== Protein content of vehicle-treated human ARPE-19 retinal pigment epithelial cells [1-270 of 4868] ==

ARPE-19 is a spontaneously immortalized human retinal pigment epithelial cell line, widely used as a culture model of the RPE layer that degenerates in age-related macular degeneration. Here the cells were grown in serum-containing medium, given vehicle only as the control arm of a drug study, and analysed as whole-cell lysates.

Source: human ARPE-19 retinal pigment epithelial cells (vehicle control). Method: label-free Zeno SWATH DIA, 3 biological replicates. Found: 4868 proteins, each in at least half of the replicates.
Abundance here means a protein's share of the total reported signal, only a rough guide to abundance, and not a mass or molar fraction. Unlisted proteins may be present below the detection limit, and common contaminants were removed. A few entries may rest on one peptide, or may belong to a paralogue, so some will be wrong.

rank	symbol	protein_name	amount (%)
1	VIM	Vimentin	2.6
2	ACTB	Actin, cytoplasmic 1	2
3	H2BC13	Histone H2B type 1-L	1.5
4	LDHA	L-lactate dehydrogenase A chain	1.3
5	GAPDH	Glyceraldehyde-3-phosphate dehydrogenase	1.2
6	ACTG1	Actin, cytoplasmic 2	1.2
7	H4C1	Histone H4	1.2
8	EEF1A1P5	Putative elongation factor 1-alpha-like 3	0.99
9	ENO1	Alpha-enolase	0.98
10	H2AC6	Histone H2A type 1-C	0.98
11	H3C15	Histone H3.2	0.96
12	LGALS1	Galectin-1	0.94
13	TUBA1A	Tubulin alpha-1A chain	0.92
14	EEF1A1	Elongation factor 1-alpha 1	0.86
15	PKM	Pyruvate kinase PKM	0.79
16	PGK1	Phosphoglycerate kinase 1	0.74
17	MYH9	Myosin-9	0.74
18	H2AX	Histone H2AX	0.73
19	ANXA2	Annexin A2	0.72
20	YWHAG	14-3-3 protein gamma	0.69
21	PFN1	Profilin-1	0.61
22	TUBA1B	Tubulin alpha-1B chain	0.61
23	UBA52	Ubiquitin-ribosomal protein eL40 fusion protein	0.59
24	TUBB4B	Tubulin beta-4B chain	0.59
25	PPIA	Peptidyl-prolyl cis-trans isomerase A	0.55
26	MIF	Macrophage migration inhibitory factor	0.54
27	TPI1	Triosephosphate isomerase	0.54
28	RDX	Radixin	0.52
29	TAGLN2	Transgelin-2	0.52
30	ACTN4	Alpha-actinin-4	0.51
31	TPM3	Tropomyosin alpha-3 chain	0.5
32	HSPB1	Heat shock protein beta-1	0.5
33	ALDOA	Fructose-bisphosphate aldolase A	0.49
34	KRT18	Keratin, type I cytoskeletal 18	0.48
35	GSTP1	Glutathione S-transferase P	0.47
36	KRT19	Keratin, type I cytoskeletal 19	0.47
37	YWHAZ	14-3-3 protein zeta/delta	0.46
38	KRT8	Keratin, type II cytoskeletal 8	0.42
39	MYL12A	Myosin regulatory light chain 12A	0.41
40	ANXA2P2	Putative annexin A2-like protein	0.4
41	FLNA	Filamin-A	0.4
42	HSP90AB1	Heat shock protein HSP 90-beta	0.39
43	TUBB	Tubulin beta chain	0.38
44	CTSD	Cathepsin D	0.38
45	NME2	Nucleoside diphosphate kinase B	0.37
46	ACTN1	Alpha-actinin-1	0.35
47	HSPA8	Heat shock cognate 71 kDa protein	0.34
48	SFN	14-3-3 protein sigma	0.34
49	HSPA5	Endoplasmic reticulum chaperone BiP	0.34
50	MYL6B	Myosin light chain 6B	0.33
51	ANXA5	Annexin A5	0.31
52	YWHAB	14-3-3 protein beta/alpha	0.31
53	AHNAK	Neuroblast differentiation-associated protein AHNAK	0.31
54	TKT	Transketolase	0.31
55	PRDX1	Peroxiredoxin-1	0.3
56	HSP90B1	Endoplasmin	0.29
57	NME1	Nucleoside diphosphate kinase A	0.29
58	CFL1	Cofilin-1	0.29
59	ACTA1	Actin, alpha skeletal muscle	0.27
60	TAGLN	Transgelin	0.27
61	TUBA1C	Tubulin alpha-1C chain	0.24
62	LDHB	L-lactate dehydrogenase B chain	0.24
63	H1-2	Histone H1.2	0.23
64	MYL6	Myosin light polypeptide 6	0.23
65	HSP90AA1	Heat shock protein HSP 90-alpha	0.23
66	GPI	Glucose-6-phosphate isomerase	0.23
67	P4HB	Protein disulfide-isomerase	0.22
68	CALR	Calreticulin	0.22
69	RAN	GTP-binding nuclear protein Ran	0.22
70	SLC2A1	Solute carrier family 2, facilitated glucose transporter member 1	0.21
71	EZR	Ezrin	0.21
72	TUBB2B	Tubulin beta-2B chain	0.21
73	TPM1	Tropomyosin alpha-1 chain	0.21
74	HARS1	Histidine--tRNA ligase, cytoplasmic	0.2
75	PRDX6	Peroxiredoxin-6	0.2
76	PSAP	Prosaposin	0.19
77	EEF2	Elongation factor 2	0.19
78	PRDX5	Peroxiredoxin-5, mitochondrial	0.19
79	ARF1	ADP-ribosylation factor 1	0.19
80	FLNB	Filamin-B	0.19
81	HNRNPK	Heterogeneous nuclear ribonucleoprotein K	0.19
82	RPL27A	Large ribosomal subunit protein uL15	0.19
83	RPS25	Small ribosomal subunit protein eS25	0.18
84	CEP72	Centrosomal protein of 72 kDa	0.18
85	RPS16	Small ribosomal subunit protein uS9	0.18
86	CLIC1	Chloride intracellular channel protein 1	0.17
87	CNN2	Calponin-2	0.17
88	CAP1	Adenylyl cyclase-associated protein 1	0.17
89	EIF5A	Eukaryotic translation initiation factor 5A-1	0.17
90	WDR1	WD repeat-containing protein 1	0.17
91	HNRNPC	Heterogeneous nuclear ribonucleoproteins C1/C2	0.17
92	ITGB1	Integrin beta-1	0.16
93	TUBA4A	Tubulin alpha-4A chain	0.16
94	LMNA	Prelamin-A/C	0.16
95	ANXA1	Annexin A1	0.16
96	RAB10	Ras-related protein Rab-10	0.16
97	PPIB	Peptidyl-prolyl cis-trans isomerase B	0.15
98	HNRNPA2B1	Heterogeneous nuclear ribonucleoproteins A2/B1	0.15
99	EIF3B	Eukaryotic translation initiation factor 3 subunit B	0.15
100	TALDO1	Transaldolase	0.15
101	GNAS	Guanine nucleotide-binding protein G(s) subunit alpha isoforms XLas	0.15
102	RPL12	Large ribosomal subunit protein uL11	0.15
103	CTSH	Pro-cathepsin H	0.15
104	RPS13	Small ribosomal subunit protein uS15	0.15
105	RPL13AP3	Putative ribosomal protein uL13-like	0.15
106	RPL6	Large ribosomal subunit protein eL6	0.14
107	MDH1	Malate dehydrogenase, cytoplasmic	0.14
108	RPS3	Small ribosomal subunit protein uS3	0.14
109	PGAM1	Phosphoglycerate mutase 1	0.14
110	TGM2	Protein-glutamine gamma-glutamyltransferase 2	0.14
111	TPM2	Tropomyosin beta chain	0.14
112	H2BC26	Histone H2B type 3-B	0.14
113	CLTC	Clathrin heavy chain 1	0.13
114	TXN	Thioredoxin	0.13
115	EIF4A1	Eukaryotic initiation factor 4A-I	0.13
116	RPL4	Large ribosomal subunit protein uL4	0.13
117	RPS18	Small ribosomal subunit protein uS13	0.13
118	RPS9	Small ribosomal subunit protein uS4	0.13
119	RPL10A	Large ribosomal subunit protein uL1	0.13
120	ATP5F1A	ATP synthase F(1) complex subunit alpha, mitochondrial	0.13
121	MSN	Moesin	0.13
122	RPLP2	Large ribosomal subunit protein P2	0.13
123	RHOA	Transforming protein RhoA	0.12
124	VCL	Vinculin	0.12
125	EEF1B2	Elongation factor 1-beta	0.12
126	RPS20	Small ribosomal subunit protein uS10	0.12
127	RPS4X	Small ribosomal subunit protein eS4, X isoform	0.12
128	RPS6	Small ribosomal subunit protein eS6	0.12
129	RHOC	Rho-related GTP-binding protein RhoC	0.12
130	KRT7	Keratin, type II cytoskeletal 7	0.12
131	RPSA	Small ribosomal subunit protein uS2	0.12
132	NONO	Non-POU domain-containing octamer-binding protein	0.12
133	PRDX2	Peroxiredoxin-2	0.12
134	ANXA3	Annexin A3	0.11
135	PCBP1	Poly(rC)-binding protein 1	0.11
136	HSPE1	10 kDa heat shock protein, mitochondrial	0.11
137	PARK7	Parkinson disease protein 7	0.11
138	MYH10	Myosin-10	0.11
139	RTN4	Reticulon-4	0.11
140	CALM3	Calmodulin-3	0.11
141	ATP5F1B	ATP synthase F(1) complex subunit beta, mitochondrial	0.11
142	RPS3A	Small ribosomal subunit protein eS1	0.11
143	CRYAB	Alpha-crystallin B chain	0.11
144	RPL10	Large ribosomal subunit protein uL16	0.11
145	PDLIM7	PDZ and LIM domain protein 7	0.11
146	RPL26L1	Ribosomal protein uL24-like	0.11
147	PDIA3	Protein disulfide-isomerase A3	0.11
148	RPS2	Small ribosomal subunit protein uS5	0.11
149	RPS11	Small ribosomal subunit protein uS17	0.11
150	PEBP1	Phosphatidylethanolamine-binding protein 1	0.11
151	HNRNPU	Heterogeneous nuclear ribonucleoprotein U	0.11
152	HSPA1B	Heat shock 70 kDa protein 1B	0.11
153	RPL7	Large ribosomal subunit protein uL30	0.11
154	RPS8	Small ribosomal subunit protein eS8	0.11
155	H2AZ2	Histone H2A.V	0.1
156	ARPC4	Actin-related protein 2/3 complex subunit 4	0.1
157	ACTR2	Actin-related protein 2	0.1
158	NCL	Nucleolin	0.1
159	YWHAE	14-3-3 protein epsilon	0.1
160	RPL7A	Large ribosomal subunit protein eL8	0.1
161	RPS26	Small ribosomal subunit protein eS26	0.1
162	EEF1D	Elongation factor 1-delta	0.1
163	RPLP0	Large ribosomal subunit protein uL10	0.1
164	NPM1	Nucleophosmin	0.1
165	RACK1	Small ribosomal subunit protein RACK1	0.1
166	RPL23A	Large ribosomal subunit protein uL23	0.1
167	HINT1	Adenosine 5'-monophosphoramidase HINT1	0.099
168	RAC1	Ras-related C3 botulinum toxin substrate 1	0.099
169	VCP	Transitional endoplasmic reticulum ATPase	0.098
170	PTGES3	Prostaglandin E synthase 3	0.097
171	RPL35A	Large ribosomal subunit protein eL33	0.097
172	RPS15A	Small ribosomal subunit protein uS8	0.097
173	SLC25A6	ADP/ATP translocase 3	0.097
174	HSPD1	60 kDa heat shock protein, mitochondrial	0.097
175	CTSB	Cathepsin B	0.097
176	HNRNPA1	Heterogeneous nuclear ribonucleoprotein A1	0.096
177	STMN1	Stathmin	0.096
178	SLC25A3	Solute carrier family 25 member 3	0.096
179	HNRNPD	Heterogeneous nuclear ribonucleoprotein D0	0.095
180	PCBP2	Poly(rC)-binding protein 2	0.094
181	COTL1	Coactosin-like protein	0.094
182	BSG	Basigin	0.094
183	SRSF3	Serine/arginine-rich splicing factor 3	0.094
184	CCT5	T-complex protein 1 subunit epsilon	0.094
185	RPL34	Large ribosomal subunit protein eL34	0.093
186	RPL11	Large ribosomal subunit protein uL5	0.093
187	CAPZA1	F-actin-capping protein subunit alpha-1	0.092
188	LAMP1	Lysosome-associated membrane glycoprotein 1	0.092
189	XRCC5	X-ray repair cross-complementing protein 5	0.091
190	RPS28	Small ribosomal subunit protein eS28	0.091
191	HNRNPH3	Heterogeneous nuclear ribonucleoprotein H3	0.091
192	TPM4	Tropomyosin alpha-4 chain	0.091
193	RPL13	Large ribosomal subunit protein eL13	0.09
194	SERPINH1	Serpin H1	0.09
195	ZYX	Zyxin	0.09
196	CORO1C	Coronin-1C	0.089
197	HNRNPR	Heterogeneous nuclear ribonucleoprotein R	0.089
198	MYL9	Myosin regulatory light polypeptide 9	0.088
199	GNB4	Guanine nucleotide-binding protein subunit beta-4	0.088
200	CANX	Calnexin	0.087
201	AKR1A1	Aldo-keto reductase family 1 member A1	0.087
202	RPL27	Large ribosomal subunit protein eL27	0.087
203	PLEC	Plectin	0.087
204	S100A6	Protein S100-A6	0.087
205	ANXA6	Annexin A6	0.084
206	RPS12	Small ribosomal subunit protein eS12	0.084
207	RPL18	Large ribosomal subunit protein eL18	0.084
208	FLNC	Filamin-C	0.084
209	EEF1G	Elongation factor 1-gamma	0.083
210	CLIC4	Chloride intracellular channel protein 4	0.082
211	RPL35	Large ribosomal subunit protein uL29	0.082
212	RPL22	Large ribosomal subunit protein eL22	0.081
213	RPL8	Large ribosomal subunit protein uL2	0.081
214	RPS14	Small ribosomal subunit protein uS11	0.081
215	UBA1	Ubiquitin-like modifier-activating enzyme 1	0.08
216	SNRPD3	Small nuclear ribonucleoprotein Sm D3	0.08
217	SRSF6	Serine/arginine-rich splicing factor 6	0.079
218	LASP1	LIM and SH3 domain protein 1	0.079
219	CAPNS1	Calpain small subunit 1	0.079
220	RPL24	Large ribosomal subunit protein eL24	0.079
221	RPS21	Small ribosomal subunit protein eS21	0.079
222	RPL31	Large ribosomal subunit protein eL31	0.078
223	EIF3L	Eukaryotic translation initiation factor 3 subunit L	0.078
224	CAPNS2	Calpain small subunit 2	0.078
225	PTBP1	Polypyrimidine tract-binding protein 1	0.078
226	CAPN2	Calpain-2 catalytic subunit	0.077
227	FAU	Ubiquitin-like FUBI-ribosomal protein eS30 fusion protein	0.077
228	RPL3	Large ribosomal subunit protein uL3	0.076
229	RPS19	Small ribosomal subunit protein eS19	0.076
230	VAT1	Synaptic vesicle membrane protein VAT-1 homolog	0.076
231	GANAB	Neutral alpha-glucosidase AB	0.076
232	SEPTIN2	Septin-2	0.076
233	DPYSL2	Dihydropyrimidinase-related protein 2	0.075
234	MACROH2A1	Core histone macro-H2A.1	0.075
235	PTMS	Parathymosin	0.075
236	PGD	6-phosphogluconate dehydrogenase, decarboxylating	0.075
237	RAP1A	Ras-related protein Rap-1A	0.074
238	CALU	Calumenin	0.074
239	LAMP2	Lysosome-associated membrane glycoprotein 2	0.074
240	DSTN	Destrin	0.073
241	RPL30	Large ribosomal subunit protein eL30	0.073
242	GDI2	Rab GDP dissociation inhibitor beta	0.073
243	SEPTIN7	Septin-7	0.072
244	CNN3	Calponin-3	0.072
245	TLN1	Talin-1	0.072
246	SEPTIN9	Septin-9	0.072
247	HNRNPM	Heterogeneous nuclear ribonucleoprotein M	0.071
248	RAB11B	Ras-related protein Rab-11B	0.071
249	XRCC6	X-ray repair cross-complementing protein 6	0.071
250	RPL23	Large ribosomal subunit protein uL14	0.071
251	ARF4	ADP-ribosylation factor 4	0.071
252	SRSF8	Serine/arginine-rich splicing factor 8	0.071
253	NUTF2	Nuclear transport factor 2	0.07
254	RPL5	Large ribosomal subunit protein uL18	0.07
255	RPLP0P6	Putative ribosomal protein uL10-like	0.07
256	RPL15	Large ribosomal subunit protein eL15	0.07
257	ARPC3	Actin-related protein 2/3 complex subunit 3	0.07
258	PRDX3	Thioredoxin-dependent peroxide reductase, mitochondrial	0.069
259	RPS7	Small ribosomal subunit protein eS7	0.068
260	CSTB	Cystatin-B	0.068
261	GSTO1	Glutathione S-transferase omega-1	0.067
262	MYL12B	Myosin regulatory light chain 12B	0.067
263	ATP1A1	Sodium/potassium-transporting ATPase subunit alpha-1	0.067
264	EIF5A2	Eukaryotic translation initiation factor 5A-2	0.067
265	SEPTIN11	Septin-11	0.067
266	UBE2N	Ubiquitin-conjugating enzyme E2 N	0.066
267	DDX39B	Spliceosome RNA helicase DDX39B	0.065
268	SET	Protein SET	0.065
269	PDLIM1	PDZ and LIM domain protein 1	0.065
270	NAP1L1	Nucleosome assembly protein 1-like 1	0.065

Vimentin, actins, histones and glycolytic enzymes such as LDHA, GAPDH, ENO1 and PKM sit at the top, as expected for a proliferating cultured line. The simple-epithelial keratins KRT8, KRT18 and KRT19 also fall within the top 40, though well below vimentin, matching the mixed epithelial and mesenchymal character of ARPE-19 in culture. The high rank of cardiac alpha-actin (ACTC1) may partly reflect peptides shared among actin isoforms.